## Baculoviral IAP repeat-containing protein 3 (BIRC3), Homo sapiens

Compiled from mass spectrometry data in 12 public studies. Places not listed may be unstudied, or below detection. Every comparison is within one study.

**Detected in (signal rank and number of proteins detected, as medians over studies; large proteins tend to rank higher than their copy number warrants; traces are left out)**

- LP-1 cells [rank 1600 of 8100 (1 study)]
- OPM-2 cells [rank 3200 of 8100 (1 study)]
- T cells [rank 2900 of 5400 (1 study)]
- monocyte-derived mature dendritic cells [rank 2600 of 3800 (1 study)]
- JJN-3 cells [rank 4500 of 8400 (1 study)]
- PANC-1 cells [rank 5000 of 8600 (1 study)]
- lymphoma cell lines [rank 5300 of 9100 (1 study)]
- MDA-MB-231 cells [rank 5900 of 9400 (1 study)]

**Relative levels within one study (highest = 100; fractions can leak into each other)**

- COG-LL-356h cells 100, CCRF-SB cells 79, HPB-ALL cells 48, MN-60 cells 38, down to MHH-CALL-4 cells 9

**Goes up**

- TBXT-inhibiting DARPin D4 vs control DARPin E3_5, both with non-targeting sgRNA — human UM-Chor1 chordoma cells expressing Cas9 — quantified only in TBXT inhibition (n=3)

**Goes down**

- IFN-γ (48 h) vs no IFN-γ, both with PTP4A1 siRNA — human NCI-H1944 lung adenocarcinoma cells — 1.3-fold (n=3)

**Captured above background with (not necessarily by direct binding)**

- biotinylated TNF pulldown vs unlabeled TNF control — TNF receptor complexes pulled down with TNF from human melanoma cells — 12-fold (n=3)

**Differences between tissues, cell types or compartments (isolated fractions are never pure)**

- nucleus vs cytosol, resting cells — Homo sapiens CD4+ T cells — 2.9-fold lower (n=3)
- membrane/organelle fraction vs cytosol, resting cells — Homo sapiens CD4+ T cells — 2.8-fold lower (n=3)